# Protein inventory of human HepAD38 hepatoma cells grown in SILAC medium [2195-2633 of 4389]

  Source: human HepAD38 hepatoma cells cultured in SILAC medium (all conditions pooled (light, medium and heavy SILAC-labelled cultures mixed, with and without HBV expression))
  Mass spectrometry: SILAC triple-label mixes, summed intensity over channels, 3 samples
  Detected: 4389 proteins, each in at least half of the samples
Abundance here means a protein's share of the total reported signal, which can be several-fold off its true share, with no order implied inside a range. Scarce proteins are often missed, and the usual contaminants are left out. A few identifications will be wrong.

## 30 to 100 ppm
Symbol,Description
AAAS,Aladin
AASDHPPT,L-aminoadipate-semialdehyde dehydrogenase-phosphopantetheinyl transferase
ABCB10,"ATP-binding cassette sub-family B member 10, mitochondrial"
ABCC2,ATP-binding cassette sub-family C member 2
ACOT13,Acyl-coenzyme A thioesterase 13
ADD3,Gamma-adducin
ADPGK,ADP-dependent glucokinase
AGFG1,Arf-GAP domain and FG repeat-containing protein 1
AHCTF1,Protein ELYS
AKAP8L,A-kinase anchor protein 8-like
AMPD2,AMP deaminase 2
AP1G2,AP-1 complex subunit gamma-like 2
AP1S1,AP-1 complex subunit sigma-1A
AP3S1,AP-3 complex subunit sigma-1
ARHGEF1,Rho guanine nucleotide exchange factor 1
ATP6V0A1,V-type proton ATPase 116 kDa subunit a 1
ATP6V1D,V-type proton ATPase subunit D
CADM1,Cell adhesion molecule 1
CAMK2D,Calcium/calmodulin-dependent protein kinase type II subunit delta
CAPN2,Calpain-2 catalytic subunit
CASK,Peripheral plasma membrane protein CASK
CASP8,Caspase-8
CHCHD6,MICOS complex subunit MIC25
CLYBL,"Citramalyl-CoA lyase, mitochondrial"
COA3,"Cytochrome c oxidase assembly factor 3 homolog, mitochondrial"
CPSF7,Cleavage and polyadenylation specificity factor subunit 7
CSK,Tyrosine-protein kinase CSK
CSTF1,Cleavage stimulation factor subunit 1
CYB5R1,NADH-cytochrome b5 reductase 1
DHRS4,Dehydrogenase/reductase SDR family member 4
DHX16,Pre-mRNA-splicing factor ATP-dependent RNA helicase DHX16
DHX38,Pre-mRNA-splicing factor ATP-dependent RNA helicase PRP16
DST,Dystonin
DYNC1LI2,Cytoplasmic dynein 1 light intermediate chain 2
DYNLT1,Dynein light chain Tctex-type 1
EDF1,Endothelial differentiation-related factor 1
EFL1,Elongation factor-like GTPase 1
EIF2B3,Translation initiation factor eIF2B subunit gamma
ELMOD2,ELMO domain-containing protein 2
EMC3,ER membrane protein complex subunit 3
ESF1,ESF1 homolog
EXOSC7,Exosome complex component RRP42
FDX1,"Adrenodoxin, mitochondrial"
FIS1,Mitochondrial fission 1 protein
FMO5,Flavin-containing monooxygenase 5
FMR1,Fragile X messenger ribonucleoprotein 1
FNTB,Protein farnesyltransferase subunit beta
GCLM,Glutamate--cysteine ligase regulatory subunit
GDAP1,Ganglioside-induced differentiation-associated protein 1
GHITM,Growth hormone-inducible transmembrane protein
GTF2F1,General transcription factor IIF subunit 1
GTF2F2,General transcription factor IIF subunit 2
HMGCL,"Hydroxymethylglutaryl-CoA lyase, mitochondrial"
HSD17B8,(3R)-3-hydroxyacyl-CoA dehydrogenase
IBA57,"Iron-sulfur cluster assembly factor IBA57, mitochondrial"
IGFBP1,Insulin-like growth factor-binding protein 1
KIF11,Kinesin-like protein KIF11
MAK16,Protein MAK16 homolog
MCAT,"Malonyl-CoA-acyl carrier protein transacylase, mitochondrial"
MOB1A/MOB1B,MOB kinase activator 1A
MRPS2,Small ribosomal subunit protein uS2m
MRPS26,Small ribosomal subunit protein mS26
NDUFA11,NADH dehydrogenase [ubiquinone] 1 alpha subcomplex subunit 11
NDUFA4,Cytochrome c oxidase subunit NDUFA4
NDUFA6,NADH dehydrogenase [ubiquinone] 1 alpha subcomplex subunit 6
NDUFA7,NADH dehydrogenase [ubiquinone] 1 alpha subcomplex subunit 7
NDUFAF3,NADH dehydrogenase [ubiquinone] 1 alpha subcomplex assembly factor 3
NDUFB6,NADH dehydrogenase [ubiquinone] 1 beta subcomplex subunit 6
NDUFS6,"NADH dehydrogenase [ubiquinone] iron-sulfur protein 6, mitochondrial"
NELFB,Negative elongation factor B
NELFCD,Negative elongation factor C/D
NEU1,Sialidase-1
NIPSNAP2,Protein NipSnap homolog 2
NT5DC1,5'-nucleotidase domain-containing protein 1
NT5DC2,5'-nucleotidase domain-containing protein 2
NUP214,Nuclear pore complex protein Nup214
NUP58,Nucleoporin p58/p45
PARVA,Alpha-parvin
PDLIM5,PDZ and LIM domain protein 5
PIGT,GPI-anchor transamidase component PIGT
PIK3C2A,Phosphatidylinositol 4-phosphate 3-kinase C2 domain-containing subunit alpha
PLAA,Phospholipase A-2-activating protein
PNO1,RNA-binding protein PNO1
POLR1A,DNA-directed RNA polymerase I subunit RPA1
POLR2C,DNA-directed RNA polymerase II subunit RPB3
PPCS,Phosphopantothenate--cysteine ligase
PPOX,Protoporphyrinogen oxidase
PPP1R9A,Neurabin-1
RARS2,"Probable arginine--tRNA ligase, mitochondrial"
RDH14,Retinol dehydrogenase 14
RHOG,Rho-related GTP-binding protein RhoG
RIF1,Telomere-associated protein RIF1
RMDN1,Regulator of microtubule dynamics protein 1
RUSF1,RUS family member 1
S100A11,Protein S100-A11
SCD,Stearoyl-CoA desaturase
SEC16A,Protein transport protein Sec16A
SH3GLB1,Endophilin-B1
SLC25A12,"Electrogenic aspartate/glutamate antiporter SLC25A12, mitochondrial"
SLC25A15,Mitochondrial ornithine transporter 1
SLC39A4,Zinc transporter ZIP4
SLK,STE20-like serine/threonine-protein kinase
SNX3,Sorting nexin-3
STAG2,Cohesin subunit SA-2
STXBP3,Syntaxin-binding protein 3
TCAF1,TRPM8 channel-associated factor 1
TES,Testin
TRIM56,E3 ubiquitin-protein ligase TRIM56
TUBGCP2,Gamma-tubulin complex component 2
UBLCP1,Ubiquitin-like domain-containing CTD phosphatase 1
UFSP2,Ufm1-specific protease 2
UQCC1,Ubiquinol-cytochrome c reductase complex assembly factor 1
UTP18,U3 small nucleolar RNA-associated protein 18 homolog
VAMP8,Vesicle-associated membrane protein 8
VARS2,"Valine--tRNA ligase, mitochondrial"
WARS2,"Tryptophan--tRNA ligase, mitochondrial"
WDR5,WD repeat-containing protein 5
ZCCHC8,Zinc finger CCHC domain-containing protein 8

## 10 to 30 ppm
Gene,Description
AAR2,Protein AAR2 homolog
ACP2,Lysosomal acid phosphatase
ADAM10,Disintegrin and metalloproteinase domain-containing protein 10
AGA,N(4)-(beta-N-acetylglucosaminyl)-L-asparaginase
AGFG2,Arf-GAP domain and FG repeat-containing protein 2
AKAP1,"A-kinase anchor protein 1, mitochondrial"
AKAP8,A-kinase anchor protein 8
ANAPC7,Anaphase-promoting complex subunit 7
ARAP1,"Arf-GAP with Rho-GAP domain, ANK repeat and PH domain-containing protein 1"
ARFIP1,Arfaptin-1
ARHGEF10L,Rho guanine nucleotide exchange factor 10-like protein
ARL2,ADP-ribosylation factor-like protein 2
ARL8B,ADP-ribosylation factor-like protein 8B
ARPC1A,Actin-related protein 2/3 complex subunit 1A
ARRB1,Beta-arrestin-1
ARSA,Arylsulfatase A
ARSL,Arylsulfatase L
ASCC3,Activating signal cointegrator 1 complex subunit 3
ASF1A,Histone chaperone ASF1A
ASH2L,Set1/Ash2 histone methyltransferase complex subunit ASH2
ASRGL1,Isoaspartyl peptidase/L-asparaginase
ATAD1,Outer mitochondrial transmembrane helix translocase
ATAD2,ATPase family AAA domain-containing protein 2
ATE1,Arginyl-tRNA--protein transferase 1
ATG9A,Autophagy-related protein 9A
ATP13A1,Endoplasmic reticulum transmembrane helix translocase
BCAT1,"Branched-chain-amino-acid aminotransferase, cytosolic"
BCKDHA,"2-oxoisovalerate dehydrogenase subunit alpha, mitochondrial"
BCS1L,Mitochondrial chaperone BCS1
BDH1,"D-beta-hydroxybutyrate dehydrogenase, mitochondrial"
BPHL,Serine hydrolase BPHL
BRAT1,Integrator complex assembly factor BRAT1
BUD31,Protein BUD31 homolog
C6orf120,UPF0669 protein C6orf120
CAB39,Calcium-binding protein 39
CBX5,Chromobox protein homolog 5
CCDC134,Coiled-coil domain-containing protein 134
CCDC22,Coiled-coil domain-containing protein 22
CCDC88A,Girdin
CCNK,Cyclin-K
CD2AP,CD2-associated protein
CD2BP2,CD2 antigen cytoplasmic tail-binding protein 2
CDC73,Parafibromin
CDK5,Cyclin-dependent kinase 5
CDK5RAP1,Mitochondrial tRNA methylthiotransferase CDK5RAP1
CDV3,Protein CDV3 homolog
CELF1,CUGBP Elav-like family member 1
CHCHD4,Mitochondrial intermembrane space import and assembly protein 40
CHERP,Calcium homeostasis endoplasmic reticulum protein
CLTA,Clathrin light chain A
CNNM3,Metal transporter CNNM3
CNOT7,CCR4-NOT transcription complex subunit 7
CNOT9,CCR4-NOT transcription complex subunit 9
COG6,Conserved oligomeric Golgi complex subunit 6
COG7,Conserved oligomeric Golgi complex subunit 7
COG8,Conserved oligomeric Golgi complex subunit 8
COQ5,"2-methoxy-6-polyprenyl-1,4-benzoquinol methylase, mitochondrial"
CORO7,Coronin-7
COX11,"Cytochrome c oxidase assembly protein COX11, mitochondrial"
CRTAP,Cartilage-associated protein
CSNK1A1,Casein kinase I isoform alpha
CSTF2,Cleavage stimulation factor subunit 2
CTPS2,CTP synthase 2
CUL4B,Cullin-4B
CYP20A1,Cytochrome P450 20A1
DDX20,Probable ATP-dependent RNA helicase DDX20
DDX24,ATP-dependent RNA helicase DDX24
DDX3Y,ATP-dependent RNA helicase DDX3Y
DECR2,"Peroxisomal 2,4-dienoyl-CoA reductase [(3E)-enoyl-CoA-producing]"
DFFA,DNA fragmentation factor subunit alpha
DHODH,"Dihydroorotate dehydrogenase (quinone), mitochondrial"
DHRS1,Dehydrogenase/reductase SDR family member 1
DHRS7B,Dehydrogenase/reductase SDR family member 7B
DHX37,Probable ATP-dependent RNA helicase DHX37
DNAAF5,Dynein axonemal assembly factor 5
DNTTIP2,Deoxynucleotidyltransferase terminal-interacting protein 2
DOCK7,Dedicator of cytokinesis protein 7
DPP9,Dipeptidyl peptidase 9
DRG2,Developmentally-regulated GTP-binding protein 2
DTD1,D-aminoacyl-tRNA deacylase 1
EARS2,"Nondiscriminating glutamyl-tRNA synthetase EARS2, mitochondrial"
ECSIT,"Evolutionarily conserved signaling intermediate in Toll pathway, mitochondrial"
EIF1B,Eukaryotic translation initiation factor 1b
EIF4E2,Eukaryotic translation initiation factor 4E type 2
EIPR1,EARP and GARP complex-interacting protein 1
ELMO2,Engulfment and cell motility protein 2
ELP2,Elongator complex protein 2
EPS8,Epidermal growth factor receptor kinase substrate 8
EPS8L3,Epidermal growth factor receptor kinase substrate 8-like protein 3
ERAL1,"GTPase Era, mitochondrial"
ETHE1,"Persulfide dioxygenase ETHE1, mitochondrial"
EXOC7,Exocyst complex component 7
EXOSC8,Exosome complex component RRP43
EXOSC9,Exosome complex component RRP45
F11R,Junctional adhesion molecule A
FAM120A,Constitutive coactivator of PPAR-gamma-like protein 1
FAM184B,Protein FAM184B
FASTKD2,"FAST kinase domain-containing protein 2, mitochondrial"
FER,Tyrosine-protein kinase Fer
FUCA2,Plasma alpha-L-fucosidase
FUNDC2,FUN14 domain-containing protein 2
GAR1,H/ACA ribonucleoprotein complex subunit 1
GATB,"Glutamyl-tRNA(Gln) amidotransferase subunit B, mitochondrial"
GCC2,GRIP and coiled-coil domain-containing protein 2
GCHFR,GTP cyclohydrolase 1 feedback regulatory protein
GET4,Golgi to ER traffic protein 4 homolog
GFM2,"Ribosome-releasing factor 2, mitochondrial"
GFPT2,Glutamine--fructose-6-phosphate aminotransferase [isomerizing] 2
GLUL,Glutamine synthetase
GNB2/GNB4,Guanine nucleotide-binding protein G(I)/G(S)/G(T) subunit beta-2
GOLPH3,Golgi phosphoprotein 3
GOPC,Golgi-associated PDZ and coiled-coil motif-containing protein
GOSR2,Golgi SNAP receptor complex member 2
GSK3B,Glycogen synthase kinase-3 beta
GTF3C5,General transcription factor 3C polypeptide 5
HAX1,HCLS1-associated protein X-1
HMGA1,High mobility group protein HMG-I/HMG-Y
HNF4A,Hepatocyte nuclear factor 4-alpha
HSPBP1,Hsp70-binding protein 1
HTT,Huntingtin
ILK,Scaffold protein ILK
IMP3,U3 small nucleolar ribonucleoprotein protein IMP3
IMP4,U3 small nucleolar ribonucleoprotein protein IMP4
INPP1,Inositol polyphosphate 1-phosphatase
INTS3,Integrator complex subunit 3
ISG15,Ubiquitin-like protein ISG15
ITGAV,Integrin alpha-V
KANK1,KN motif and ankyrin repeat domain-containing protein 1
KYAT3,Kynurenine--oxoglutarate transaminase 3
LAMTOR3,Ragulator complex protein LAMTOR3
LARP7,La-related protein 7
LDAH,Lipid droplet-associated hydrolase
LGALSL,Galectin-related protein
LPCAT3,Lysophospholipid acyltransferase 5
LRRC1,Leucine-rich repeat-containing protein 1
LRRC40,Leucine-rich repeat-containing protein 40
LSM4,U6 snRNA-associated Sm-like protein LSm4
LSM5,U6 snRNA-associated Sm-like protein LSm5
MACROD1,ADP-ribose glycohydrolase MACROD1
MAD1L1,Mitotic spindle assembly checkpoint protein MAD1
MARCKS,Myristoylated alanine-rich C-kinase substrate
MCU,"Calcium uniporter protein, mitochondrial"
MED15,Mediator of RNA polymerase II transcription subunit 15
METTL1,tRNA (guanine-N(7)-)-methyltransferase
METTL3,N(6)-adenosine-methyltransferase catalytic subunit METTL3
MFN2,Mitofusin-2
MGST3,"Glutathione S-transferase 3, mitochondrial"
MIA2,Melanoma inhibitory activity protein 2
MINPP1,Multiple inositol polyphosphate phosphatase 1
MPC2,Mitochondrial pyruvate carrier 2
MRPL16,Large ribosomal subunit protein uL16m
MRPL17,Large ribosomal subunit protein bL17m
MRPL24,Large ribosomal subunit protein uL24m
MRPL43,Large ribosomal subunit protein mL43
MRPL47,Large ribosomal subunit protein uL29m
MRPL48,Large ribosomal subunit protein mL48
MRPL54,Large ribosomal subunit protein mL54
MRPL58,Large ribosomal subunit protein mL62
MRPS25,Small ribosomal subunit protein mS25
MRPS28,Small ribosomal subunit protein bS1m
MTCH1,Mitochondrial carrier homolog 1
MTHFS,5-formyltetrahydrofolate cyclo-ligase
MTIF2,"Translation initiation factor IF-2, mitochondrial"
MTOR,Serine/threonine-protein kinase mTOR
MTPAP,"Poly(A) RNA polymerase, mitochondrial"
NAA50,N-alpha-acetyltransferase 50
NCAPG2,Condensin-2 complex subunit G2
NCOA5,Nuclear receptor coactivator 5
NCSTN,Nicastrin
NDUFAF4,NADH dehydrogenase [ubiquinone] 1 alpha subcomplex assembly factor 4
NDUFB1,NADH dehydrogenase [ubiquinone] 1 beta subcomplex subunit 1
NDUFB5,"NADH dehydrogenase [ubiquinone] 1 beta subcomplex subunit 5, mitochondrial"
NECTIN2,Nectin-2
NFKB1,Nuclear factor NF-kappa-B p105 subunit
NFU1,"NFU1 iron-sulfur cluster scaffold homolog, mitochondrial"
NGDN,Neuroguidin
NGLY1,Peptide-N(4)-(N-acetyl-beta-glucosaminyl)asparagine amidase
NOB1,RNA-binding protein NOB1
NOP16,Nucleolar protein 16
NPC1,NPC intracellular cholesterol transporter 1
NPC2,NPC intracellular cholesterol transporter 2
NPTN,Neuroplastin
NQO2,Ribosyldihydronicotinamide dehydrogenase [quinone]
NRBP1,Nuclear receptor-binding protein
NUCB2,Nucleobindin-2
NUP188,Nucleoporin NUP188
NUP35,Nucleoporin NUP35
OCIAD1,OCIA domain-containing protein 1
ORMDL3,ORM1-like protein 3
OS9,Protein OS-9
OSBPL8,Oxysterol-binding protein-related protein 8
OSGEP,tRNA N6-adenosine threonylcarbamoyltransferase
OSTF1,Osteoclast-stimulating factor 1
P3H3,Prolyl 3-hydroxylase 3
PAF1,RNA polymerase II-associated factor 1 homolog
PAM16,Mitochondrial import inner membrane translocase subunit TIM16
PANK4,4'-phosphopantetheine phosphatase
PBDC1,Protein PBDC1
PCID2,PCI domain-containing protein 2
PDK1,"[Pyruvate dehydrogenase (acetyl-transferring)] kinase isozyme 1, mitochondrial"
PEF1,Peflin
PEX14,Peroxisomal membrane protein PEX14
PGP,Glycerol-3-phosphate phosphatase
PIN1,Peptidyl-prolyl cis-trans isomerase NIMA-interacting 1
PIP4P1,"Type 1 phosphatidylinositol 4,5-bisphosphate 4-phosphatase"
PIR,Pirin
PKP3,Plakophilin-3
PKP4,Plakophilin-4
PLD1,Phospholipase D1
PM20D2,Xaa-Arg dipeptidase
PMVK,Phosphomevalonate kinase
POLDIP3,Polymerase delta-interacting protein 3
PPM1A,Protein phosphatase 1A
PPM1F,Protein phosphatase 1F
PPP2R1B,Serine/threonine-protein phosphatase 2A 65 kDa regulatory subunit A beta isoform
PPP3CA/PPP3CB,Protein phosphatase 3 catalytic subunit alpha
PPP4R1,Serine/threonine-protein phosphatase 4 regulatory subunit 1
PPP6C,Serine/threonine-protein phosphatase 6 catalytic subunit
PRKAG1,5'-AMP-activated protein kinase subunit gamma-1
PRKCD,Protein kinase C delta type
PRPF3,U4/U6 small nuclear ribonucleoprotein Prp3
PSMD10,26S proteasome non-ATPase regulatory subunit 10
PTBP3,Polypyrimidine tract-binding protein 3
PURB,Transcriptional regulator protein Pur-beta
QKI,KH domain-containing RNA-binding protein QKI
QPCTL,Glutaminyl-peptide cyclotransferase-like protein
QTRT2,Queuine tRNA-ribosyltransferase accessory subunit 2
RAB11B,Ras-related protein Rab-11B
RAB35,Ras-related protein Rab-35
RAB3GAP2,Rab3 GTPase-activating protein non-catalytic subunit
RAB4A,Ras-related protein Rab-4A
RABGGTB,Geranylgeranyl transferase type-2 subunit beta
RALGAPB,Ral GTPase-activating protein subunit beta
RAP1GDS1,Rap1 GTPase-GDP dissociation stimulator 1
RAP2B,Ras-related protein Rap-2b
RBM15,RNA-binding protein 15
RBP1,Retinol-binding protein 1
RCL1,RNA 3'-terminal phosphate cyclase-like protein
RETREG3,Reticulophagy regulator 3
RFC1,Replication factor C subunit 1
RGPD3/RGPD4,RanBP2-like and GRIP domain-containing protein 3
RMND1,Required for meiotic nuclear division protein 1 homolog
RNF20,E3 ubiquitin-protein ligase BRE1A
RNF40,E3 ubiquitin-protein ligase BRE1B
ROCK1,Rho-associated protein kinase 1
RPIA,Ribose-5-phosphate isomerase
RPL22L1,Ribosomal protein eL22-like
RPL37A,Large ribosomal subunit protein eL43
RPS4Y1,"Small ribosomal subunit protein eS4, Y isoform 1"
RRP7A,Ribosomal RNA-processing protein 7 homolog A
RRP8,Ribosomal RNA-processing protein 8
RWDD1,RWD domain-containing protein 1
SAFB2,Scaffold attachment factor B2
SCAMP4,Secretory carrier-associated membrane protein 4
SDF2,Stromal cell-derived factor 2
SEC11C,Signal peptidase complex catalytic subunit SEC11C
SEC62,Translocation protein SEC62
SEPTIN8,Septin-8
SF3B5,Splicing factor 3B subunit 5
SGTA,Small glutamine-rich tetratricopeptide repeat-containing protein alpha
SH3BGRL3,SH3 domain-binding glutamic acid-rich-like protein 3
SLC18A2,Synaptic vesicular amine transporter
SLC25A19,Mitochondrial thiamine pyrophosphate carrier
SLC25A22/SLC25A18,Mitochondrial glutamate carrier 1
SLC30A1,Proton-coupled zinc antiporter SLC30A1
SLC4A1AP,Kanadaptin
SLC5A6,Sodium-dependent multivitamin transporter
SLTM,SAFB-like transcription modulator
SMARCA5,SWI/SNF-related matrix-associated actin-dependent regulator of chromatin subfamily A member 5
SMARCB1,SWI/SNF-related matrix-associated actin-dependent regulator of chromatin subfamily B member 1
SMARCD2,SWI/SNF-related matrix-associated actin-dependent regulator of chromatin subfamily D member 2
SON,Protein SON
SORBS3,Vinexin
ST6GAL1,"Beta-galactoside alpha-2,6-sialyltransferase 1"
STX12,Syntaxin-12
SYAP1,Synapse-associated protein 1
TFB2M,"Dimethyladenosine transferase 2, mitochondrial"
THOC1,THO complex subunit 1
THOC5,THO complex subunit 5
THYN1,Thymocyte nuclear protein 1
TIMM8A,Mitochondrial import inner membrane translocase subunit Tim8 A
TK1,"Thymidine kinase, cytosolic"
TM7SF2,Delta(14)-sterol reductase TM7SF2
TMBIM1,Protein lifeguard 3
TMED1,Transmembrane emp24 domain-containing protein 1
TMEM126A,Transmembrane protein 126A
TMEM209,Transmembrane protein 209
TMEM87A,Transmembrane protein 87A
TMEM97,Sigma intracellular receptor 2
TMX3,Protein disulfide-isomerase TMX3
TNS1,Tensin-1
TOLLIP,Toll-interacting protein
TOR1AIP2,Torsin-1A-interacting protein 2
TRIM47,E3 ubiquitin-protein ligase TRIM47
TRIM71,E3 ubiquitin-protein ligase TRIM71
TRMT1,tRNA (guanine(26)-N(2))-dimethyltransferase
TRMT11,tRNA (guanine(10)-N(2))-methyltransferase TRMT11
TRMT1L,tRNA (guanine(27)-N(2))-dimethyltransferase
U2AF1,Splicing factor U2AF 35 kDa subunit
UAP1L1,UDP-N-acetylhexosamine pyrophosphorylase-like protein 1
UBE2M,NEDD8-conjugating enzyme Ubc12
UBE2V1,Ubiquitin-conjugating enzyme E2 variant 1
UBE2Z,Ubiquitin-conjugating enzyme E2 Z
UBE3A,Ubiquitin-protein ligase E3A
UBE4A,Ubiquitin conjugation factor E4 A
UBXN1,UBX domain-containing protein 1
UBXN7,UBX domain-containing protein 7
UGT2A3,UDP-glucuronosyltransferase 2A3
UNG,Uracil-DNA glycosylase
VPS28,Vacuolar protein sorting-associated protein 28 homolog
VPS50,Syndetin
WASHC4,WASH complex subunit 4
WDFY1,WD repeat and FYVE domain-containing protein 1
WDR11,WD repeat-containing protein 11
WDR82,WD repeat-containing protein 82
WRNIP1,ATPase WRNIP1
YIF1A,Protein YIF1A
YIPF2,Protein YIPF2
ZC3H18,Zinc finger CCCH domain-containing protein 18
ZNF622,Cytoplasmic 60S subunit biogenesis factor ZNF622
ZPR1,Zinc finger protein ZPR1